## Bos taurus THOC5, EntrezGene [A4IFQ0]

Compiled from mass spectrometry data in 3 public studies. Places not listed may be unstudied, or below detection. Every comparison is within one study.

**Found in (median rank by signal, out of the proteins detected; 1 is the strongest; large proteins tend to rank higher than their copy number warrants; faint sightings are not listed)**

• peripheral blood lymphocytes	#1100 of 1900 (1 study)
• myoblasts	#2400 of 4800 (1 study)
• granulosa cells	#2500 of 4100 (1 study)